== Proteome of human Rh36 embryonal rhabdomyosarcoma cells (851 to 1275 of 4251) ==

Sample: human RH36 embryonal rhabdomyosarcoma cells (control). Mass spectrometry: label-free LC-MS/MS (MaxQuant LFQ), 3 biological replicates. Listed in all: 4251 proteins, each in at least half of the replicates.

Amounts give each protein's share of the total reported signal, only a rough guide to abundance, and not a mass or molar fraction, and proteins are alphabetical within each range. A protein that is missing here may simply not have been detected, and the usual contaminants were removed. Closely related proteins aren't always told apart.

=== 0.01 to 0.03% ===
Aladin (AAAS) [Q9NRG9]; Alanine--tRNA ligase, cytoplasmic (AARS1) [P49588]; Protein AATF (AATF) [Q9NY61]; ATP-binding cassette sub-family E member 1 (ABCE1) [P61221]; Palmitoyl-protein thioesterase ABHD10, mitochondrial (ABHD10) [Q9NUJ1]; Acyl-coenzyme A thioesterase 9, mitochondrial (ACOT9) [Q9Y305]; Peroxisomal acyl-coenzyme A oxidase 1 (ACOX1) [Q15067]; Actin-like protein 6A (ACTL6A) [O96019]; Alpha-actinin-2 (ACTN2) [P35609]; Alpha-centractin (ACTR1A) [P61163]; Activity-dependent neuroprotector homeobox protein (ADNP) [Q9H2P0]; 1-acyl-sn-glycerol-3-phosphate acyltransferase epsilon (AGPAT5) [Q9NUQ2]; Activator of 90 kDa heat shock protein ATPase homolog 1 (AHSA1) [O95433]; Aldo-keto reductase family 1 member B1 (AKR1B1) [P15121]; 4-trimethylaminobutyraldehyde dehydrogenase (ALDH9A1) [P49189].
Ankyrin repeat and LEM domain-containing protein 2 (ANKLE2) [Q86XL3]; Annexin A4 (ANXA4) [P09525]; Apoptosis inhibitor 5 (API5) [Q9BZZ5]; RNA helicase aquarius (AQR) [O60306]; Rho guanine nucleotide exchange factor 2 (ARHGEF2) [Q92974]; AT-rich interactive domain-containing protein 1A (ARID1A) [O14497]; PRA1 family protein 3 (ARL6IP5) [O75915]; Armadillo repeat-containing protein 10 (ARMC10) [Q8N2F6]; Actin-related protein 2/3 complex subunit 1B (ARPC1B) [O15143]; Actin-related protein 2/3 complex subunit 4 (ARPC4) [P59998]; Aspartyl/asparaginyl beta-hydroxylase (ASPH) [Q12797]; Atlastin-2 (ATL2) [Q8NHH9]; Endoplasmic reticulum transmembrane helix translocase (ATP13A1) [Q9HD20]; Sodium/potassium-transporting ATPase subunit beta-3 (ATP1B3) [P54709]; ATP synthase F(0) complex subunit e, mitochondrial (ATP5ME) [P56385].
V-type proton ATPase catalytic subunit A (ATP6V1A) [P38606]; V-type proton ATPase subunit B, brain isoform (ATP6V1B2) [P21281]; Lipid droplet-regulating VLDL assembly factor AUP1 (AUP1) [Q9Y679]; Barrier-to-autointegration factor (BANF1) [O75531]; Branched-chain-amino-acid aminotransferase, mitochondrial (BCAT2) [O15382]; Bridge-like lipid transfer protein family member 2 (BLTP2) [Q14667]; Bromodomain-containing protein 4 (BRD4) [O60885]; Mitotic checkpoint protein BUB3 (BUB3) [O43684]; eIF5-mimic protein 2 (BZW1) [Q7L1Q6]; Calcyclin-binding protein (CACYBP) [Q9HB71]; Calcium/calmodulin-dependent protein kinase type II subunit delta (CAMK2D) [Q13557]; Caprin-1 (CAPRIN1) [Q14444]; Catalase (CAT) [P04040]; Chromobox protein homolog 5 (CBX5) [P45973]; Cell division cycle and apoptosis regulator protein 1 (CCAR1) [Q8IX12].
Hsp90 co-chaperone Cdc37 (CDC37) [Q16543]; Cyclin-dependent kinase 6 (CDK6) [Q00534]; Chromodomain-helicase-DNA-binding protein 2 (CHD2) [O14647]; Calcineurin B homologous protein 1 (CHP1) [Q99653]; Chromatin target of PRMT1 protein (CHTOP) [Q9Y3Y2]; Cold-inducible RNA-binding protein (CIRBP) [Q14011]; Chloride intracellular channel protein 1 (CLIC1) [O00299]; CAP-Gly domain-containing linker protein 2 (CLIP2) [Q9UDT6]; Mitochondrial disaggregase (CLPB) [Q9H078]; ATP-dependent clpX-like chaperone, mitochondrial (CLPX) [O76031]; CCHC-type zinc finger nucleic acid binding protein (CNBP) [P62633]; Contactin-associated protein 1 (CNTNAP1) [P78357]; Cytochrome c oxidase assembly factor 3 homolog, mitochondrial (COA3) [Q9Y2R0]; Cytochrome c oxidase assembly factor 7 (COA7) [Q96BR5]; Collagen alpha-2(V) chain (COL5A2) [P05997].
Collagen alpha-1(VI) chain (COL6A1) [P12109]; Coatomer subunit epsilon (COPE) [O14579]; Coronin-7 (CORO7) [P57737]; Cytochrome c oxidase subunit 6C (COX6C) [P09669]; Copine-3 (CPNE3) [O75131]; Cleavage and polyadenylation specificity factor subunit 1 (CPSF1) [Q10570]; Cleavage and polyadenylation specificity factor subunit 2 (CPSF2) [Q9P2I0]; Cleavage and polyadenylation specificity factor subunit 6 (CPSF6) [Q16630]; Carnitine O-palmitoyltransferase 1, liver isoform (CPT1A) [P50416]; Carnitine O-palmitoyltransferase 2, mitochondrial (CPT2) [P23786]; Carnitine O-acetyltransferase (CRAT) [P43155]; Dihydropyrimidinase-related protein 1 (CRMP1) [Q14194]; Casein kinase II subunit alpha (CSNK2A1/CSNK2A3) [P68400]; Chondroitin sulfate proteoglycan 4 (CSPG4) [Q6UVK1]; C-terminal-binding protein 2 (CTBP2) [P56545].
Collagen triple helix repeat-containing protein 1 (CTHRC1) [Q96CG8]; Src substrate cortactin (CTTN) [Q14247]; Cytochrome b5 type B (CYB5B) [O43169]; Dolichyl-diphosphooligosaccharide--protein glycosyltransferase subunit DAD1 (DAD1) [P61803]; Dystroglycan 1 (DAG1) [Q14118]; Lipoamide acyltransferase component of branched-chain alpha-keto acid dehydrogenase complex, mitochondrial (DBT) [P11182]; Dynactin subunit 2 (DCTN2) [Q13561]; Probable ATP-dependent RNA helicase DDX10 (DDX10) [Q13206]; Probable ATP-dependent RNA helicase DDX27 (DDX27) [Q96GQ7]; Probable ATP-dependent RNA helicase DDX46 (DDX46) [Q7L014]; Probable ATP-dependent RNA helicase DDX47 (DDX47) [Q9H0S4]; Probable ATP-dependent RNA helicase DDX52 (DDX52) [Q9Y2R4]; Dehydrogenase/reductase SDR family member 7 (DHRS7) [Q9Y394]; ATP-dependent RNA helicase DHX30 (DHX30) [Q7L2E3]; Diablo IAP-binding mitochondrial protein (DIABLO) [Q9NR28].
H/ACA ribonucleoprotein complex subunit DKC1 (DKC1) [O60832]; DnaJ homolog subfamily A member 3, mitochondrial (DNAJA3) [Q96EY1]; DnaJ homolog subfamily B member 11 (DNAJB11) [Q9UBS4]; DnaJ homolog subfamily C member 8 (DNAJC8) [O75937]; Dynamin-2 (DNM2) [P50570]; Probable rRNA-processing protein EBP2 (EBNA1BP2) [Q99848]; Proteasome adapter and scaffold protein ECM29 (ECPAS) [Q5VYK3]; Early endosome antigen 1 (EEA1) [Q15075]; Epidermal growth factor receptor (EGFR) [P00533]; Eukaryotic translation initiation factor 2 subunit 2 (EIF2S2) [P20042]; Eukaryotic translation initiation factor 3 subunit D (EIF3D) [O15371]; Eukaryotic translation initiation factor 3 subunit H (EIF3H) [O15372]; Eukaryotic translation initiation factor 3 subunit I (EIF3I) [Q13347]; Eukaryotic translation initiation factor 3 subunit L (EIF3L) [Q9Y262]; Eukaryotic translation initiation factor 3 subunit M (EIF3M) [Q7L2H7].
Eukaryotic translation initiation factor 4B (EIF4B) [P23588]; Eukaryotic translation initiation factor 4 gamma 2 (EIF4G2) [P78344]; Eukaryotic translation initiation factor 4H (EIF4H) [Q15056]; Zinc phosphodiesterase ELAC protein 2 (ELAC2) [Q9BQ52]; Ribosomal RNA small subunit methyltransferase NEP1 (EMG1) [Q92979]; RNA-binding protein EWS (EWSR1) [Q01844]; Exosome complex component 10 (EXOSC10) [Q01780]; Ezrin (EZR) [P15311]; Constitutive coactivator of PPAR-gamma-like protein 1 (FAM120A) [Q9NZB2]; Protein FAM136A (FAM136A) [Q96C01]; Protein FAM3C (FAM3C) [Q92520]; Phenylalanine--tRNA ligase alpha subunit (FARSA) [Q9Y285]; FAST kinase domain-containing protein 2, mitochondrial (FASTKD2) [Q9NYY8]; Squalene synthase (FDFT1) [P37268]; NADPH:adrenodoxin oxidoreductase, mitochondrial (FDXR) [P22570].
Pre-mRNA 3'-end-processing factor FIP1 (FIP1L1) [Q6UN15]; Peptidyl-prolyl cis-trans isomerase FKBP2 (FKBP2) [P26885]; Peptidyl-prolyl cis-trans isomerase FKBP3 (FKBP3) [Q00688]; Peptidyl-prolyl cis-trans isomerase FKBP4 (FKBP4) [Q02790]; Flotillin-1 (FLOT1) [O75955]; Flotillin-2 (FLOT2) [Q14254]; Fibronectin (FN1) [P02751]; Ras GTPase-activating protein-binding protein 2 (G3BP2) [Q9UN86]; Glucose-6-phosphate 1-dehydrogenase (G6PD) [P11413]; Lysosomal alpha-glucosidase (GAA) [P10253]; Trifunctional purine biosynthetic protein adenosine-3 (GART) [P22102]; Glutamine amidotransferase-like class 1 domain-containing protein 3, mitochondrial (GATD3) [P0DPI2]; Lysosomal acid glucosylceramidase (GBA1) [P04062]; Glutaryl-CoA dehydrogenase, mitochondrial (GCDH) [Q92947]; Glutamine--fructose-6-phosphate aminotransferase [isomerizing] 1 (GFPT1) [Q06210].
Gamma-glutamyl hydrolase (GGH) [Q92820]; Lactoylglutathione lyase (GLO1) [Q04760]; Glutaredoxin-related protein 5, mitochondrial (GLRX5) [Q86SX6]; Guanine nucleotide-binding protein subunit alpha-11 (GNA11) [P29992]; Guanine nucleotide-binding protein-like 3 (GNL3) [Q9BVP2]; Golgin subfamily B member 1 (GOLGB1) [Q14789]; Golgi integral membrane protein 4 (GOLIM4) [O00461]; Golgi reassembly-stacking protein 2 (GORASP2) [Q9H8Y8]; Glucose-6-phosphate isomerase (GPI) [P06744]; General transcription factor 3C polypeptide 1 (GTF3C1) [Q12789]; General transcription factor 3C polypeptide 4 (GTF3C4) [Q9UKN8]; Histone H1.3 (H1-3) [P16402]; Histone H2A type 2-B (H2AC21) [Q8IUE6]; Holocytochrome c-type synthase (HCCS) [P53701]; Histone deacetylase 1 (HDAC1) [Q13547].
Hepatoma-derived growth factor (HDGF) [P51858]; Hexokinase-2 (HK2) [P52789]; High mobility group protein HMG-I/HMG-Y (HMGA1) [P17096]; Non-histone chromosomal protein HMG-17 (HMGN2) [P05204]; Heterogeneous nuclear ribonucleoprotein H2 (HNRNPH2) [P55795]; Isocitrate dehydrogenase [NADP] cytoplasmic (IDH1) [O75874]; Protein Red (IK) [Q13123]; Integrator complex subunit 7 (INTS7) [Q9NVH2]; Integrin alpha-6 (ITGA6) [P23229]; Inositol 1,4,5-trisphosphate-gated calcium channel ITPR1 (ITPR1) [Q14643]; Isovaleryl-CoA dehydrogenase, mitochondrial (IVD) [P26440]; KAT8 regulatory NSL complex subunit 1 (KANSL1) [Q7Z3B3]; Lysine--tRNA ligase (KARS1) [Q15046]; Lysine-specific histone demethylase 1A (KDM1A) [O60341]; Importin subunit alpha-1 (KPNA2) [P52292].
Lysosome-associated membrane glycoprotein 1 (LAMP1) [P11279]; LIM and SH3 domain protein 1 (LASP1) [Q14847]; LIM domain and actin-binding protein 1 (LIMA1) [Q9UHB6]; LIM domain only protein 7 (LMO7) [Q8WWI1]; Lysyl oxidase homolog 3 (LOXL3) [P58215]; Core histone macro-H2A.1 (MACROH2A1) [O75367]; Dolichyl-diphosphooligosaccharide--protein glycosyltransferase subunit MAGT1 (MAGT1) [Q9H0U3]; m-AAA protease-interacting protein 1, mitochondrial (MAIP1) [Q8WWC4]; Alpha-mannosidase 2 (MAN2A1) [Q16706]; Mesencephalic astrocyte-derived neurotrophic factor (MANF) [P55145]; Microtubule-associated protein 1B (MAP1B) [P46821]; Mitogen-activated protein kinase 1 (MAPK1) [P28482]; Microtubule-associated protein RP/EB family member 1 (MAPRE1) [Q15691]; MARCKS-related protein (MARCKSL1) [P49006]; Cell surface glycoprotein MUC18 (MCAM) [P43121].
Methylcrotonoyl-CoA carboxylase beta chain, mitochondrial (MCCC2) [Q9HCC0]; Mediator of DNA damage checkpoint protein 1 (MDC1) [Q14676]; NAD-dependent malic enzyme, mitochondrial (ME2) [P23368]; MICOS complex subunit MIC10 (MICOS10) [Q5TGZ0]; Protein MIX23 (MIX23) [Q4VC31]; Proliferation marker protein Ki-67 (MKI67) [P46013]; Large ribosomal subunit protein uL11m (MRPL11) [Q9Y3B7]; Large ribosomal subunit protein uL13m (MRPL13) [Q9BYD1]; Large ribosomal subunit protein uL15m (MRPL15) [Q9P015]; Large ribosomal subunit protein uL24m (MRPL24) [Q96A35]; Large ribosomal subunit protein uL3m (MRPL3) [P09001]; Large ribosomal subunit protein mL37 (MRPL37) [Q9BZE1]; Large ribosomal subunit protein mL38 (MRPL38) [Q96DV4]; Large ribosomal subunit protein mL39 (MRPL39) [Q9NYK5]; Large ribosomal subunit protein uL4m (MRPL4) [Q9BYD3].
Large ribosomal subunit protein mL44 (MRPL44) [Q9H9J2]; Large ribosomal subunit protein mL45 (MRPL45) [Q9BRJ2]; Large ribosomal subunit protein uL29m (MRPL47) [Q9HD33]; Small ribosomal subunit protein mS23 (MRPS23) [Q9Y3D9]; Small ribosomal subunit protein mS26 (MRPS26) [Q9BYN8]; Small ribosomal subunit protein mS27 (MRPS27) [Q92552]; Small ribosomal subunit protein bS1m (MRPS28) [Q9Y2Q9]; Small ribosomal subunit protein uS5m (MRPS5) [P82675]; Small ribosomal subunit protein uS7m (MRPS7) [Q9Y2R9]; Small ribosomal subunit protein uS9m (MRPS9) [P82933]; mRNA turnover protein 4 homolog (MRTO4) [Q9UKD2]; DNA mismatch repair protein Msh2 (MSH2) [P43246]; DNA mismatch repair protein Msh6 (MSH6) [P52701]; Growth/differentiation factor 8 (MSTN) [O14793]; Mitochondrial carrier homolog 1 (MTCH1) [Q9NZJ7].
Protein LYRIC (MTDH) [Q86UE4]; Poly(A) RNA polymerase, mitochondrial (MTPAP) [Q9NVV4]; Metaxin-1 (MTX1) [Q13505]; Metaxin-2 (MTX2) [O75431]; Myeloid-derived growth factor (MYDGF) [Q969H8]; Myosin-3 (MYH3) [P11055]; Nascent polypeptide-associated complex subunit alpha (NACA) [Q13765]; Nucleosome assembly protein 1-like 4 (NAP1L4) [Q99733]; Alpha-soluble NSF attachment protein (NAPA) [P54920]; Asparagine--tRNA ligase, cytoplasmic (NARS1) [O43776]; NBAS subunit of NRZ tethering complex (NBAS) [A2RRP1]; BOS complex subunit NCLN (NCLN) [Q969V3]; Nuclear receptor coactivator 5 (NCOA5) [Q9HCD5]; Cytochrome c oxidase subunit NDUFA4 (NDUFA4) [O00483]; NADH dehydrogenase [ubiquinone] 1 alpha subcomplex subunit 8 (NDUFA8) [P51970].
Acyl carrier protein, mitochondrial (NDUFAB1) [O14561]; NADH dehydrogenase [ubiquinone] 1 beta subcomplex subunit 10 (NDUFB10) [O96000]; NADH dehydrogenase [ubiquinone] flavoprotein 1, mitochondrial (NDUFV1) [P49821]; Nexilin (NEXN) [Q0ZGT2]; Protein Niban 2 (NIBAN2) [Q96TA1]; Polynucleotide 5'-hydroxyl-kinase NOL9 (NOL9) [Q5SY16]; Puromycin-sensitive aminopeptidase (NPEPPS) [P55786]; Nuclear migration protein nudC (NUDC) [Q9Y266]; Nuclear pore complex protein Nup107 (NUP107) [P57740]; Nucleoporin NUP35 (NUP35) [Q8NFH5]; Nuclear pore complex protein Nup85 (NUP85) [Q9BW27]; Mitochondrial inner membrane protein OXA1L (OXA1L) [Q15070]; Protein polybromo-1 (PBRM1) [Q86U86]; Phosphoenolpyruvate carboxykinase [GTP], mitochondrial (PCK2) [Q16822]; Programmed cell death 6-interacting protein (PDCD6IP) [Q8WUM4].
PDZ and LIM domain protein 3 (PDLIM3) [Q53GG5]; Pyruvate dehydrogenase phosphatase regulatory subunit, mitochondrial (PDPR) [Q8NCN5]; Sister chromatid cohesion protein PDS5 homolog B (PDS5B) [Q9NTI5]; Pescadillo homolog (PES1) [O00541]; GPI-anchor transamidase component PIGS (PIGS) [Q96S52]; GPI-anchor transamidase component PIGT (PIGT) [Q969N2]; Pogo transposable element with ZNF domain (POGZ) [Q7Z3K3]; Polymerase delta-interacting protein 2 (POLDIP2) [Q9Y2S7]; DNA-directed RNA polymerase II subunit RPB1 (POLR2A) [P24928]; Ribonucleases P/MRP protein subunit POP1 (POP1) [Q99575]; Inorganic pyrophosphatase (PPA1) [Q15181]; Peptidyl-prolyl cis-trans isomerase G (PPIG) [Q13427]; Protein phosphatase 1G (PPM1G) [O15355]; Serine/threonine-protein phosphatase 2A catalytic subunit beta isoform (PPP2CB) [P62714]; cAMP-dependent protein kinase catalytic subunit alpha (PRKACA) [P17612].
cAMP-dependent protein kinase type I-alpha regulatory subunit (PRKAR1A) [P10644]; cAMP-dependent protein kinase type II-alpha regulatory subunit (PRKAR2A) [P13861]; Protein arginine N-methyltransferase 1 (PRMT1) [Q99873]; U4/U6 small nuclear ribonucleoprotein Prp31 (PRPF31) [Q8WWY3]; U4/U6 small nuclear ribonucleoprotein Prp4 (PRPF4) [O43172]; Pre-mRNA-processing factor 40 homolog A (PRPF40A) [O75400]; Phosphoserine aminotransferase (PSAT1) [Q9Y617]; Proteasome subunit alpha type-2 (PSMA2) [P25787]; Proteasome subunit alpha type-4 (PSMA4) [P25789]; Proteasome subunit alpha type-5 (PSMA5) [P28066]; Proteasome subunit alpha type-7 (PSMA7) [O14818]; Proteasome subunit beta type-1 (PSMB1) [P20618]; Proteasome subunit beta type-3 (PSMB3) [P49720]; Proteasome subunit beta type-5 (PSMB5) [P28074]; 26S proteasome regulatory subunit 4 (PSMC1) [P62191].
26S proteasome regulatory subunit 6A (PSMC3) [R4GNH3]; 26S proteasome regulatory subunit 6B (PSMC4) [P43686]; 26S proteasome regulatory subunit 8 (PSMC5) [P62195]; 26S proteasome regulatory subunit 10B (PSMC6) [P62333]; 26S proteasome non-ATPase regulatory subunit 12 (PSMD12) [O00232]; 26S proteasome non-ATPase regulatory subunit 13 (PSMD13) [Q9UNM6]; 26S proteasome non-ATPase regulatory subunit 6 (PSMD6) [Q15008]; 26S proteasome non-ATPase regulatory subunit 7 (PSMD7) [P51665]; Proteasome activator complex subunit 1 (PSME1) [Q06323]; Proteasome activator complex subunit 2 (PSME2) [Q9UL46]; Proteasome activator complex subunit 3 (PSME3) [P61289]; Polypyrimidine tract-binding protein 3 (PTBP3) [O95758]; Small ribosomal subunit protein mS39 (PTCD3) [Q96EY7]; Prostaglandin F2 receptor negative regulator (PTGFRN) [Q9P2B2]; Tyrosine-protein phosphatase non-receptor type 1 (PTPN1) [P18031].
Peptidyl-tRNA hydrolase 2, mitochondrial (PTRH2) [Q9Y3E5]; Poly(U)-binding-splicing factor PUF60 (PUF60) [Q9UHX1]; Pyrroline-5-carboxylate reductase 2 (PYCR2) [Q96C36]; Glycogen phosphorylase, brain form (PYGB) [P11216]; Glutamine--tRNA ligase (QARS1) [P47897]; Ras-related protein Rab-13 (RAB13) [P51153]; Ras-related protein Rab-21 (RAB21) [Q9UL25]; Ras-related protein Rab-8A (RAB8A) [P61006]; UV excision repair protein RAD23 homolog B (RAD23B) [P54727]; DNA repair protein RAD50 (RAD50) [Q92878]; Ran-specific GTPase-activating protein (RANBP1) [P43487]; RNA-binding protein 10 (RBM10) [P98175]; RNA-binding protein 28 (RBM28) [Q9NW13]; RNA-binding protein 3 (RBM3) [P98179]; RNA-binding protein 4 (RBM4) [Q9BWF3].
Reticulocalbin-3 (RCN3) [Q96D15]; Radixin (RDX) [P35241]; ATP-dependent DNA helicase Q1 (RECQL) [P46063]; Receptor expression-enhancing protein 5 (REEP5) [Q00765]; Transforming protein RhoA (RHOA) [P61586]; Regulator of microtubule dynamics protein 1 (RMDN1) [Q96DB5]; Ribonuclease inhibitor (RNH1) [P13489]; Replication protein A 70 kDa DNA-binding subunit (RPA1) [P27694]; Large ribosomal subunit protein eL42 (RPL36A) [P83881]; Large ribosomal subunit protein eL37 (RPL37) [P61927]; Regulation of nuclear pre-mRNA domain-containing protein 1B (RPRD1B) [Q9NQG5]; Ribosomal RNA processing protein 1 homolog B (RRP1B) [Q14684]; U3 small nucleolar RNA-interacting protein 2 (RRP9) [O43818]; Ribosome biogenesis regulatory protein homolog (RRS1) [Q15050]; Reticulon-3 (RTN3) [O95197].
RNA transcription, translation and transport factor protein (RTRAF) [Q9Y224]; Phosphatidylinositol-3-phosphatase SAC1 (SACM1L) [Q9NTJ5]; Scaffold attachment factor B2 (SAFB2) [Q14151]; Small COPII coat GTPase SAR1A (SAR1A) [Q9NR31]; U4/U6.U5 tri-snRNP-associated protein 1 (SART1) [O43290]; Spliceosome associated factor 3, U4/U6 recycling protein (SART3) [Q15020]; Lysosome membrane protein 2 (SCARB2) [Q14108]; Protein SCO1 homolog, mitochondrial (SCO1) [O75880]; Protein scribble homolog (SCRIB) [Q14160]; Secernin-1 (SCRN1) [Q12765]; 45 kDa calcium-binding protein (SDF4) [Q9BRK5]; Protein SEC13 homolog (SEC13) [P55735]; Protein transport protein Sec23A (SEC23A) [Q15436]; Translocation protein SEC63 homolog (SEC63) [Q9UGP8]; Nucleoporin SEH1 (SEH1L) [Q96EE3].
Splicing factor 3B subunit 5 (SF3B5) [Q9BWJ5]; Sphingosine-1-phosphate lyase 1 (SGPL1) [O95470]; Tricarboxylate transport protein, mitochondrial (SLC25A1) [P53007]; Mitochondrial glutamate carrier 1 (SLC25A22) [Q9H936]; Mitochondrial adenyl nucleotide antiporter SLC25A25 (SLC25A25) [Q6KCM7]; Solute carrier family 67 member A1 (SLC67A1) [Q96BI1]; SWI/SNF-related matrix-associated actin-dependent regulator of chromatin subfamily A member 1 (SMARCA1) [P28370]; SWI/SNF-related matrix-associated actin-dependent regulator of chromatin subfamily D member 3 (SMARCD3) [Q6STE5]; SWI/SNF-related matrix-associated actin-dependent regulator of chromatin subfamily E member 1 (SMARCE1) [Q969G3]; Structural maintenance of chromosomes protein 4 (SMC4) [Q9NTJ3]; Sphingomyelin phosphodiesterase 4 (SMPD4) [Q9NXE4]; U2 small nuclear ribonucleoprotein B'' (SNRPB2) [P08579]; U1 small nuclear ribonucleoprotein C (SNRPC) [P09234]; Small nuclear ribonucleoprotein Sm D1 (SNRPD1) [P62314]; Small nuclear ribonucleoprotein F (SNRPF) [P62306].
Small nuclear ribonucleoprotein G (SNRPG/SNRPGP15) [P62308]; SNW domain-containing protein 1 (SNW1) [Q13573]; Superoxide dismutase [Cu-Zn] (SOD1) [P00441]; SPARC (SPARC) [P09486]; Signal peptidase complex subunit 1 (SPCS1) [Q9Y6A9]; Signal peptidase complex subunit 3 (SPCS3) [P61009]; Sorcin (SRI) [P30626]; Serine/arginine repetitive matrix protein 1 (SRRM1) [Q8IYB3]; Serine/arginine-rich splicing factor 10 (SRSF10) [O75494]; Serine/arginine-rich splicing factor 6 (SRSF6) [Q13247]; Serine/arginine-rich splicing factor 9 (SRSF9) [Q13242]; Hsc70-interacting protein (ST13/ST13P5/ST13P4) [P50502]; Cohesin subunit SA-2 (STAG2) [Q8N3U4]; Serine-threonine kinase receptor-associated protein (STRAP) [Q9Y3F4]; Dolichyl-diphosphooligosaccharide--protein glycosyltransferase subunit STT3B (STT3B) [Q8TCJ2].
Activated RNA polymerase II transcriptional coactivator p15 (SUB1) [P53999]; Succinate--CoA ligase [GDP-forming] subunit beta, mitochondrial (SUCLG2) [Q96I99]; SURP and G-patch domain-containing protein 2 (SUGP2) [Q8IX01]; Inactive C-alpha-formylglycine-generating enzyme 2 (SUMF2) [Q8NBJ7]; Small ubiquitin-related modifier 1 (SUMO1) [P63165]; FACT complex subunit SPT16 (SUPT16H) [Q9Y5B9]; TATA-binding protein-associated factor 2N (TAF15) [Q92804]; Transgelin-2 (TAGLN2) [P37802]; Transaldolase (TALDO1) [P37837]; Threonine--tRNA ligase 1, cytoplasmic (TARS1) [P26639]; Transcription elongation regulator 1 (TCERG1) [O14776]; THO complex subunit 1 (THOC1) [Q96FV9]; THO complex subunit 5 (THOC5) [Q13769]; THO complex subunit 6 (THOC6) [Q86W42]; Mitochondrial import inner membrane translocase subunit Tim13 (TIMM13) [Q9Y5L4].
Mitochondrial import inner membrane translocase subunit Tim8 A (TIMM8A) [O60220]; Mitochondrial import inner membrane translocase subunit Tim8 B (TIMM8B) [Q9Y5J9]; Mitochondrial import inner membrane translocase subunit Tim9 (TIMM9) [Q9Y5J7]; Transmembrane 9 superfamily member 3 (TM9SF3) [Q9HD45]; Transmembrane emp24 domain-containing protein 4 (TMED4) [Q7Z7H5]; Protein O-mannosyl-transferase TMTC3 (TMTC3) [Q6ZXV5]; Mitochondrial import receptor subunit TOM5 homolog (TOMM5) [Q8N4H5]; Mitochondrial import receptor subunit TOM6 homolog (TOMM6) [Q96B49]; DNA topoisomerase 2-beta (TOP2B) [Q02880]; Tropomyosin beta chain (TPM2) [P07951]; Tripeptidyl-peptidase 1 (TPP1) [O14773]; Targeting protein for Xklp2 (TPX2) [Q9ULW0]; Transformer-2 protein homolog alpha (TRA2A) [Q13595]; E3 ubiquitin-protein ligase TRIP12 (TRIP12) [Q14669]; Transformation/transcription domain-associated protein (TRRAP) [Q9Y4A5].
Translocator protein (TSPO) [P30536]; Testis-specific Y-encoded-like protein 5 (TSPYL5) [Q86VY4]; Titin (TTN) [Q8WZ42]; Tubulin alpha-4A chain (TUBA4A) [P68366]; Tubulin beta-3 chain (TUBB3) [Q13509]; Tubulin beta-6 chain (TUBB6) [Q9BUF5]; SUMO-conjugating enzyme UBC9 (UBE2I) [P63279]; UBX domain-containing protein 4 (UBXN4) [Q92575]; Ubiquitin carboxyl-terminal hydrolase isozyme L1 (UCHL1) [P09936]; Regulator of nonsense transcripts 1 (UPF1) [Q92900]; Cytochrome b-c1 complex subunit 8 (UQCRQ) [O14949]; Ubiquitin carboxyl-terminal hydrolase 39 (USP39) [Q53GS9]; Ubiquitin carboxyl-terminal hydrolase 7 (USP7) [Q93009]; U3 small nucleolar RNA-associated protein 14 homolog A (UTP14A) [Q9BVJ6]; Small subunit processome component 20 homolog (UTP20) [O75691].
U3 small nucleolar RNA-associated protein 4 homolog (UTP4) [Q969X6]; Utrophin (UTRN) [P46939]; Valine--tRNA ligase (VARS1) [P26640]; Synaptic vesicle membrane protein VAT-1 homolog (VAT1) [Q99536]; Vitamin K epoxide reductase complex subunit 1 (VKORC1) [Q9BQB6]; Vacuolar protein sorting-associated protein 35 (VPS35) [Q96QK1]; Serine/threonine-protein kinase VRK1 (VRK1) [Q99986]; Tryptophan--tRNA ligase, cytoplasmic (WARS1) [P23381]; WD repeat-containing protein 43 (WDR43) [Q15061]; WD repeat-containing protein 5 (WDR5) [P61964]; Pre-mRNA-splicing factor SYF1 (XAB2) [Q9HCS7]; Tyrosine--tRNA ligase, cytoplasmic (YARS1) [P54577]; ATP-dependent zinc metalloprotease YME1L1 (YME1L1) [Q96TA2]; 14-3-3 protein beta/alpha (YWHAB) [P31946]; Zinc finger CCCH domain-containing protein 14 (ZC3H14) [Q6PJT7].
Zinc finger CCCH-type antiviral protein 1 (ZC3HAV1) [Q7Z2W4]; Zinc finger RNA-binding protein (ZFR) [Q96KR1]; CAAX prenyl protease 1 homolog (ZMPSTE24) [O75844]; Zinc finger protein 512 (ZNF512) [Q96ME7]; Zinc finger protein 808 (ZNF808/ZNF578/ZNF600) [Q8N4W9].